WSS1, Receptor protein kinase WSS1, Oryza sativa

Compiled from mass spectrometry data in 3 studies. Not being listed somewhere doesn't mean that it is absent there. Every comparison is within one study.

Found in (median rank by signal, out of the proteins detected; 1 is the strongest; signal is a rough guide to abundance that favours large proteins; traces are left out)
- leaf (Oryza sativa with Magnaporthe oryzae) — no. 830 of 2300 (1 study)

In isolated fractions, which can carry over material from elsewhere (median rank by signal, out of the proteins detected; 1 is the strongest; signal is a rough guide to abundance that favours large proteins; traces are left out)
- leaf sheath, plasma membrane — no. 230 of 1900 (1 study)
- etiolated seedling, plasma membrane — no. 210 of 1500 (1 study)
- leaf, plasma membrane — no. 530 of 2000 (1 study)
- shoot, extracellular vesicles — no. 1000 of 3900 (1 study)